== Os05g0209600, Os05g0209600 protein in Oryza sativa ==

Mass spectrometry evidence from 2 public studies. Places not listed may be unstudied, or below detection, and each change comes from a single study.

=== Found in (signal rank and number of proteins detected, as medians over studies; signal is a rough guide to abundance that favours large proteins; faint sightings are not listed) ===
* shoot (Oryza sativa with Rhizoctonia solani) — rank 760 of 4300 (1 study)
* shoot — rank 780 of 4300 (1 study)
* seedling — rank 1300 of 4200 (1 study)

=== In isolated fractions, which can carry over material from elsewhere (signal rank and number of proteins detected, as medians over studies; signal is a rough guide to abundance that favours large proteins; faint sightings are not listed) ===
* shoot, extracellular vesicles — rank 500 of 3900 (1 study)
* shoot, extracellular vesicles (Oryza sativa with Rhizoctonia solani) — rank 530 of 3300 (1 study)